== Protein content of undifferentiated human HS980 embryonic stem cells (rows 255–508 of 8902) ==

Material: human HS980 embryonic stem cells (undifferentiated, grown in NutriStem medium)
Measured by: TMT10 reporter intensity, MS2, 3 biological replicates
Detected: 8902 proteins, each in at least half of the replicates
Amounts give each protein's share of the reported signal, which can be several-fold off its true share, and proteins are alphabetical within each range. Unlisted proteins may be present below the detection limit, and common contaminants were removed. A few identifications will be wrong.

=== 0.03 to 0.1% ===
ABCF1 (ATP-binding cassette sub-family F member 1); ACIN1 (Apoptotic chromatin condensation inducer in the nucleus); ACSL4 (Long-chain-fatty-acid--CoA ligase 4); ACTA2 (Actin, aortic smooth muscle); ACTG1 (Actin, cytoplasmic 2); ACTN1 (Alpha-actinin-1); ADH5 (Alcohol dehydrogenase class-3); AFDN (Afadin); AGRN (Agrin); ALDH18A1 (Delta-1-pyrroline-5-carboxylate synthase); ALDH7A1 (Alpha-aminoadipic semialdehyde dehydrogenase); ANXA2/ANXA2P2 (Annexin A2); ANXA5 (Annexin A5); AP1B1 (AP-1 complex subunit beta-1); AP2A1 (AP-2 complex subunit alpha-1); AP3B1 (AP-3 complex subunit beta-1); ARCN1 (Coatomer subunit delta); ARFGEF1 (Brefeldin A-inhibited guanine nucleotide-exchange protein 1); ARID1A (AT-rich interactive domain-containing protein 1A); ASCC3 (Activating signal cointegrator 1 complex subunit 3); ATAD3B (ATPase family AAA domain-containing protein 3B); ATRX (Transcriptional regulator ATRX); ATXN2L (Ataxin-2-like protein); BAZ1B (Tyrosine-protein kinase BAZ1B).
BCLAF1 (Bcl-2-associated transcription factor 1); CACYBP (Calcyclin-binding protein); CALD1 (Caldesmon); CAP1 (Adenylyl cyclase-associated protein 1); CAPRIN1 (Caprin-1); CARS1 (Cysteine--tRNA ligase, cytoplasmic); CCAR2 (Cell cycle and apoptosis regulator protein 2); CENPF (Centromere protein F); CGN (Cingulin); CGNL1 (Cingulin-like protein 1); CLIC1 (Chloride intracellular channel protein 1); CNDP2 (Cytosolic non-specific dipeptidase); CNN2 (Calponin-2); CNOT1 (CCR4-NOT transcription complex subunit 1); COL1A1 (Collagen alpha-1(I) chain); COL6A3 (Collagen alpha-3(VI) chain); COPB1 (Coatomer subunit beta); COPB2 (Coatomer subunit beta'); CTNNB1 (Catenin beta-1); CTPS1 (CTP synthase 1); CUL4B (Cullin-4B); DARS1 (Aspartate--tRNA ligase, cytoplasmic); DCTN1 (Dynactin subunit 1); DDX1 (ATP-dependent RNA helicase DDX1).
DDX17 (Probable ATP-dependent RNA helicase DDX17); DDX18 (ATP-dependent RNA helicase DDX18); DDX19A (ATP-dependent RNA helicase DDX19A); DEK (Protein DEK); DHX15 (ATP-dependent RNA helicase DHX15); DIDO1 (Death-inducer obliterator 1); DPP3 (Dipeptidyl peptidase 3); ECPAS (Proteasome adapter and scaffold protein ECM29); EDC4 (Enhancer of mRNA-decapping protein 4); EEA1 (Early endosome antigen 1); EEF1D (Elongation factor 1-delta); EEF1G (Elongation factor 1-gamma); EFTUD2 (116 kDa U5 small nuclear ribonucleoprotein component); EIF3B (Eukaryotic translation initiation factor 3 subunit B); EIF3C (Eukaryotic translation initiation factor 3 subunit C); EIF3L (Eukaryotic translation initiation factor 3 subunit L); EIF4G2 (Eukaryotic translation initiation factor 4 gamma 2); EIF5 (Eukaryotic translation initiation factor 5); EIF5A/EIF5AL1 (Eukaryotic translation initiation factor 5A-1); EPPK1 (Epiplakin); FABP5 (Fatty acid-binding protein 5); FDFT1 (Squalene synthase); FERMT2 (Fermitin family homolog 2); FUBP1 (Far upstream element-binding protein 1).
FXR1 (RNA-binding protein FXR1); G3BP1 (Ras GTPase-activating protein-binding protein 1); G6PD (Glucose-6-phosphate 1-dehydrogenase); GANAB (Neutral alpha-glucosidase AB); GARS1 (Glycine--tRNA ligase); GFPT1 (Glutamine--fructose-6-phosphate aminotransferase [isomerizing] 1); GJA1 (Gap junction alpha-1 protein); GLG1 (Golgi apparatus protein 1); GMPS (GMP synthase [glutamine-hydrolyzing]); GOLGA4 (Golgin subfamily A member 4); GOT2 (Aspartate aminotransferase, mitochondrial); GSPT1 (Eukaryotic peptide chain release factor GTP-binding subunit ERF3A); H1-3 (Histone H1.3); H2AX (Histone H2AX); H3-3A/H3-5 (Histone H3.3); HCFC1 (Host cell factor 1); HDAC2 (Histone deacetylase 2); HEATR1 (HEAT repeat-containing protein 1); HECTD1 (E3 ubiquitin-protein ligase HECTD1); HELLS (Lymphoid-specific helicase); HK2 (Hexokinase-2); HNRNPD (Heterogeneous nuclear ribonucleoprotein D0); HNRNPH1 (Heterogeneous nuclear ribonucleoprotein H); HSPA2 (Heat shock-related 70 kDa protein 2).
IDE (Insulin-degrading enzyme); IGF2BP3 (Insulin-like growth factor 2 mRNA-binding protein 3); ILF2 (Interleukin enhancer-binding factor 2); IMMT (MICOS complex subunit MIC60); IQGAP2 (Ras GTPase-activating-like protein IQGAP2); KARS1 (Lysine--tRNA ligase); KDM3B (Lysine-specific demethylase 3B); KHDRBS1 (KH domain-containing, RNA-binding, signal transduction-associated protein 1); KIF11 (Kinesin-like protein KIF11); KIF4A (Chromosome-associated kinesin KIF4A); KIF5B (Kinesin-1 heavy chain); KPNA2 (Importin subunit alpha-1); LAMB2 (Laminin subunit beta-2); LARP1 (La-related protein 1); LIN28A (Protein lin-28 homolog A); LMNA (Prelamin-A/C); LMNB2 (Lamin-B2); LONP1 (Lon protease homolog, mitochondrial); LTA4H (Leukotriene A-4 hydrolase); LUZP1 (Leucine zipper protein 1); MAGED2 (Melanoma-associated antigen D2); MARCKS (Myristoylated alanine-rich C-kinase substrate); MARS1 (Methionine--tRNA ligase, cytoplasmic); MAT2A (S-adenosylmethionine synthase isoform type-2).
MDH2 (Malate dehydrogenase, mitochondrial); MTHFD1L (Monofunctional C1-tetrahydrofolate synthase, mitochondrial); MYOF (Myoferlin); NAT10 (RNA cytidine acetyltransferase); NCAPD2 (Condensin complex subunit 1); NLN (Neurolysin, mitochondrial); NOMO2 (BOS complex subunit NOMO2); NOP2 (28S rRNA (cytosine(4447)-C(5))-methyltransferase); NOP56 (Nucleolar protein 56); NPEPPS (Puromycin-sensitive aminopeptidase); NSUN2 (RNA cytosine C(5)-methyltransferase NSUN2); NUP153 (Nuclear pore complex protein Nup153); NUP205 (Nuclear pore complex protein Nup205); NUP93 (Nuclear pore complex protein Nup93); NUP98 (Nuclear pore complex protein Nup98-Nup96); OLA1 (Obg-like ATPase 1); PARK7 (Parkinson disease protein 7); PCNA (Proliferating cell nuclear antigen); PDCD6IP (Programmed cell death 6-interacting protein); PDHA1 (Pyruvate dehydrogenase E1 component subunit alpha, somatic form, mitochondrial); PDS5A (Sister chromatid cohesion protein PDS5 homolog A); PFAS (Phosphoribosylformylglycinamidine synthase); PFN1 (Profilin-1); PGD (6-phosphogluconate dehydrogenase, decarboxylating).
PLAA (Phospholipase A-2-activating protein); PNN (Pinin); POLR2A (DNA-directed RNA polymerase II subunit RPB1); POLR2B (DNA-directed RNA polymerase II subunit RPB2); PPIB (Peptidyl-prolyl cis-trans isomerase B); PPP2R1A (Serine/threonine-protein phosphatase 2A 65 kDa regulatory subunit A alpha isoform); PRDX2 (Peroxiredoxin-2); PRDX6 (Peroxiredoxin-6); PRKCSH (Glucosidase 2 subunit beta); PRMT1 (Protein arginine N-methyltransferase 1); PRPF6 (Pre-mRNA-processing factor 6); PSAT1 (Phosphoserine aminotransferase); PSMC1 (26S proteasome regulatory subunit 4); PSMC2 (26S proteasome regulatory subunit 7); PSMC3 (26S proteasome regulatory subunit 6A); PSMC5 (26S proteasome regulatory subunit 8); PSMD11 (26S proteasome non-ATPase regulatory subunit 11); PSMD2 (26S proteasome non-ATPase regulatory subunit 2); PSME3 (Proteasome activator complex subunit 3); PUF60 (Poly(U)-binding-splicing factor PUF60); QARS1 (Glutamine--tRNA ligase); RAN (GTP-binding nuclear protein Ran); RANGAP1 (Ran GTPase-activating protein 1); RARS1 (Arginine--tRNA ligase, cytoplasmic).
RBM14 (RNA-binding protein 14); RBMX (RNA-binding motif protein, X chromosome); RECQL (ATP-dependent DNA helicase Q1); RNF20 (E3 ubiquitin-protein ligase BRE1A); RPA1 (Replication protein A 70 kDa DNA-binding subunit); RPL10A (Large ribosomal subunit protein uL1); RPL7 (Large ribosomal subunit protein uL30); RPLP0/RPLP0P6 (Large ribosomal subunit protein uL10); RPS10; RPS11 (Small ribosomal subunit protein uS17); RPS16 (Small ribosomal subunit protein uS9); RPS18 (Small ribosomal subunit protein uS13); RPS19 (Small ribosomal subunit protein eS19); RPS4X (Small ribosomal subunit protein eS4, X isoform); RPS5 (Small ribosomal subunit protein uS7); RPS6 (Small ribosomal subunit protein eS6); RPS8 (Small ribosomal subunit protein eS8); RPS9 (Small ribosomal subunit protein uS4); RRM1 (Ribonucleoside-diphosphate reductase large subunit); RRP12 (RRP12-like protein); RRP1B (Ribosomal RNA processing protein 1 homolog B); RSL1D1 (Ribosomal L1 domain-containing protein 1); RTCB (RNA-splicing ligase RtcB homolog); RUVBL2 (RuvB-like 2).
SAFB (Scaffold attachment factor B1); SART3 (Spliceosome associated factor 3, U4/U6 recycling protein); SEPTIN9 (Septin-9); SERBP1 (SERPINE1 mRNA-binding protein 1); SERPINH1 (Serpin H1); SF3A1 (Splicing factor 3A subunit 1); SHMT2 (Serine hydroxymethyltransferase, mitochondrial); SLC25A3 (Solute carrier family 25 member 3); SLTM (SAFB-like transcription modulator); SMC4 (Structural maintenance of chromosomes protein 4); SMCHD1 (Structural maintenance of chromosomes flexible hinge domain-containing protein 1); SMS (Spermine synthase); SON (Protein SON); SRP54 (Signal recognition particle subunit SRP54); SRP68 (Signal recognition particle subunit SRP68); SRP72 (Signal recognition particle subunit SRP72); SRRT (Serrate RNA effector molecule homolog); SRSF1 (Serine/arginine-rich splicing factor 1); SSRP1 (FACT complex subunit SSRP1); ST13/ST13P4/ST13P5 (Hsc70-interacting protein); STAU1 (Double-stranded RNA-binding protein Staufen homolog 1); STRAP (Serine-threonine kinase receptor-associated protein); SUPT5H (Transcription elongation factor SPT5); SYNE2 (Nesprin-2).
TAGLN (Transgelin); TALDO1 (Transaldolase); TCERG1 (Transcription elongation regulator 1); TFRC (Transferrin receptor protein 1); THRAP3 (Thyroid hormone receptor-associated protein 3); TJP1 (Zona occludens protein 1); TJP2 (Tight junction protein 2); TLN2 (Talin-2); TMPO (Lamina-associated polypeptide 2, isoform alpha); TNPO1 (Transportin-1); TP53BP1 (TP53-binding protein 1); TPM3 (Tropomyosin 3); TPP2 (Tripeptidyl-peptidase 2); TPT1 (Translationally-controlled tumor protein); TRAP1 (Heat shock protein 75 kDa, mitochondrial); TRIM24 (Transcription intermediary factor 1-alpha); TRIM71 (E3 ubiquitin-protein ligase TRIM71); TUBB (Tubulin beta chain); TUFM (Elongation factor Tu, mitochondrial); UBA2 (SUMO-activating enzyme subunit 2); UBAP2L (Ubiquitin-associated protein 2-like); UBE2O ((E3-independent) E2 ubiquitin-conjugating enzyme); UBR5 (E3 ubiquitin-protein ligase UBR5); UBTF (Nucleolar transcription factor 1).
UPF1 (Regulator of nonsense transcripts 1); UTP14A (U3 small nucleolar RNA-associated protein 14 homolog A); UTP20 (Small subunit processome component 20 homolog); UTRN (Utrophin); VARS1 (Valine--tRNA ligase); VDAC1 (Non-selective voltage-gated ion channel VDAC1); XPO1 (Exportin-1); XPO5 (Exportin-5); XRN2 (5'-3' exoribonuclease 2); YBX1 (Y-box-binding protein 1); YTHDF2 (YTH domain-containing family protein 2); YWHAG (14-3-3 protein gamma); YWHAZ (14-3-3 protein zeta/delta); ZNF638 (Zinc finger protein 638).